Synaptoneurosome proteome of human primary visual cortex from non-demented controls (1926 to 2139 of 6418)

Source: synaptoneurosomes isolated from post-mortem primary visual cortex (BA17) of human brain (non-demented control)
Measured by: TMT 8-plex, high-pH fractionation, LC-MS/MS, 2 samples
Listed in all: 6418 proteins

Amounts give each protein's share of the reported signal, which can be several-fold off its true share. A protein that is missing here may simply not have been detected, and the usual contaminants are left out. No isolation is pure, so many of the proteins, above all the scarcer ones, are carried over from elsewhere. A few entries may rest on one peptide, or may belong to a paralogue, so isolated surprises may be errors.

XPOT: 120 ppm; HOOK3: 120 ppm; GET3: 120 ppm; ATP5IF1: 120 ppm; CYFIP1: 120 ppm; USP32/USP6: 120 ppm; WDR82: 120 ppm; MCCC1: 120 ppm; SYNGR3: 120 ppm; STAMBP: 120 ppm; RPS11: 120 ppm; ATG7: 120 ppm; RTRAF: 120 ppm.
PSD2: 120 ppm; RPLP2/RPLP1: 120 ppm; DDX39B: 120 ppm; SRC: 120 ppm; ANP32A: 120 ppm; PTCD3: 120 ppm; BCKDHB: 120 ppm; HDGFL3: 120 ppm; AIFM3: 120 ppm; STRN: 120 ppm; CMBL: 120 ppm; PCBP2: 120 ppm; RALGAPB: 120 ppm.
PSMC6: 120 ppm; MANF: 120 ppm; AVL9: 120 ppm; MAT2B: 120 ppm; TRAPPC10: 120 ppm; LGALS3BP: 120 ppm; DCUN1D1: 120 ppm; PEX19: 120 ppm; TOM1: 120 ppm; PTGFRN: 120 ppm; PPP6C: 120 ppm; MAGI3: 120 ppm; DCXR: 120 ppm.
NF2: 120 ppm; RPL23A: 120 ppm; SHISA7: 120 ppm; CHORDC1: 120 ppm; RAB8A: 120 ppm; ILVBL: 120 ppm; FRRS1L: 120 ppm; ISOC2: 120 ppm; ORM1: 120 ppm; FAHD2A/FAHD2B: 120 ppm; SCARB2: 120 ppm; ERC1: 120 ppm; PPA2: 120 ppm.
EPHB2: 120 ppm; IAH1: 120 ppm; PSMB2: 120 ppm; PDE1C: 120 ppm; NDUFC2/NDUFC2-KCTD14: 120 ppm; UCHL5: 120 ppm; TOMM20: 120 ppm; SGSM1: 120 ppm; EIF3L: 120 ppm; RPS13: 120 ppm; USP24: 120 ppm; SH3BGRL2: 120 ppm; RPL9: 120 ppm.
PTP4A2: 120 ppm; TBC1D17: 120 ppm; TRAPPC12: 120 ppm; GBA2: 120 ppm; SH2D5: 120 ppm; ATP6AP1: 120 ppm; RPS2: 120 ppm; COQ5: 120 ppm; RPL35A: 120 ppm; BPHL: 120 ppm; MAP2K6: 120 ppm; NPC2: 120 ppm; SLC25A25: 120 ppm.
RIC8A: 120 ppm; ATP2C1: 120 ppm; GMPR2: 120 ppm; TMEM126A: 120 ppm; MRPS27: 120 ppm; PARP1: 120 ppm; PSMB6: 120 ppm; ITPR2: 120 ppm; RBMX: 120 ppm; AGTPBP1: 120 ppm; OPALIN: 120 ppm; PSPC1: 120 ppm; VIPAS39: 120 ppm.
PNPLA6: 120 ppm; PDK2: 120 ppm; BZW1: 120 ppm; DOCK7: 120 ppm; PSMB1: 120 ppm; RUFY2: 120 ppm; PSD: 120 ppm; CCZ1/CCZ1B: 120 ppm; GABRG2: 110 ppm; KIF5A: 110 ppm; AFG1L: 110 ppm; DAP3: 110 ppm; FIBP: 110 ppm.
IPO9: 110 ppm; TSN: 110 ppm; MTMR2: 110 ppm; NT5DC3: 110 ppm; PAM: 110 ppm; USP8: 110 ppm; PUF60: 110 ppm; NUCKS1: 110 ppm; RAB22A: 110 ppm; ARF6: 110 ppm; GIT2: 110 ppm; SYNRG: 110 ppm; EXOC6B: 110 ppm.
RAB21: 110 ppm; BCKDHA: 110 ppm; IARS1: 110 ppm; PCDH7: 110 ppm; CAPG: 110 ppm; BCR: 110 ppm; PURB: 110 ppm; PHPT1: 110 ppm; SRP54: 110 ppm; DOCK1: 110 ppm; EPHB6: 110 ppm; PPP2R5E: 110 ppm; HERC1: 110 ppm.
HDGF: 110 ppm; WASHC4: 110 ppm; VPS4B: 110 ppm; SUMO3/SUMO4: 110 ppm; ATG9A: 110 ppm; GCSH: 110 ppm; MPDZ: 110 ppm; TECPR1: 110 ppm; TTC39C: 110 ppm; MAGI1: 110 ppm; CPNE7: 110 ppm; ATAD1: 110 ppm; GFRA2: 110 ppm.
CYB5R1: 110 ppm; GNG5: 110 ppm; SLMAP: 110 ppm; cDNA FLJ53399, highly similar to Monocarboxylate transporter 1 (B4E106): 110 ppm; RASA1: 110 ppm; DDT: 110 ppm; ANKRD24: 110 ppm; GPS1: 110 ppm; EXOG: 110 ppm; CPM: 110 ppm; TAOK2: 110 ppm; EIF3J: 110 ppm; TENM2: 110 ppm.
PNPO: 110 ppm; COBL: 110 ppm; BECN1: 110 ppm; PACS2: 110 ppm; CYRIA: 110 ppm; ARMC8: 110 ppm; WASH2P/WASH3P: 110 ppm; ATP5MK: 110 ppm; CACNA1E: 110 ppm; CDK5RAP3: 110 ppm; RAB4B: 110 ppm; AKAP10: 110 ppm; ATP8A2: 110 ppm.
HSD17B11: 110 ppm; MTMR12: 110 ppm; SUPV3L1: 110 ppm; BAG2: 110 ppm; CLPTM1: 110 ppm; SCAMP3: 110 ppm; COMT: 110 ppm; FAM171A1: 110 ppm; PCYOX1L: 110 ppm; COX7C: 110 ppm; CCDC91: 110 ppm; CRELD1: 110 ppm; SNX12: 110 ppm.
PMM1: 110 ppm; WASHC2C: 110 ppm; COPS5: 110 ppm; SPARCL1: 110 ppm; RASGRF1: 110 ppm; PTPRF: 110 ppm; TNKS1BP1: 110 ppm; CHMP6: 110 ppm; NHERF2: 110 ppm; CSNK1E: 110 ppm; KIFAP3: 110 ppm; CSPG5: 110 ppm; VPS36: 110 ppm.
SLC27A1: 110 ppm; CPNE1: 110 ppm; LUZP1: 110 ppm; KYAT1: 110 ppm; ITSN2: 110 ppm; CHID1: 110 ppm; AKR1C1/AKR1C2: 110 ppm; FRY: 110 ppm; TNIK: 110 ppm; ADCY1: 110 ppm; NRBP1: 110 ppm; PLEKHA5: 110 ppm; TBCE: 110 ppm.
RNPEP: 110 ppm; ATRN: 110 ppm; CLPB: 110 ppm; BCAR1: 110 ppm; CHN1: 110 ppm; MDGA2: 110 ppm.